## phaB, Acetoacetyl-CoA reductase, Cupriavidus necator

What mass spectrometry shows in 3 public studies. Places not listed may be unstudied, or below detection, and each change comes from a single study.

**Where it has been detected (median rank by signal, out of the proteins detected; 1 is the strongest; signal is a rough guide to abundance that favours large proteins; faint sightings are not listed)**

* cultured cells: rank 35 of 2000 (3 studies, 26 to 64)

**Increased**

* 5% CO2 vs 0.05% CO2, in Cupriavidus necator H16 strain 2071 autotrophic cultures: 1.5× (n=3)

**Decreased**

* dilution rate 0.25 per h vs 0.05 per h, both formate-limited, in Cupriavidus necator H16 cells from substrate-limited chemostats: 2.3× (n=4)